**VC_A0738 – TraF protein, Vibrio cholerae**

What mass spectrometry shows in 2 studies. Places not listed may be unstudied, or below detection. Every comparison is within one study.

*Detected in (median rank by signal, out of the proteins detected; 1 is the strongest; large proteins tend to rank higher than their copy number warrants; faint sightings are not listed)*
- cultured cells	rank 600 of 2200 (1 study)

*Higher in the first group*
- rpoN knockout vs wild type [Vibrio cholerae cells]: 5.6-fold (n=4)
- luxO knockout vs wild type [Vibrio cholerae cells]: 3.9-fold (n=4)
- hapR complemented vs parent strain [Vibrio cholerae N16961 cells]: 2.7-fold (n=4)

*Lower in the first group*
- rssP::kan mutant vs wild type [isolated membrane fraction of Vibrio cholerae N16961 grown in LB broth]: 7-fold (n=2)
- luxO and hapR double knockout vs luxO knockout [Vibrio cholerae cells]: 5.4-fold (n=4)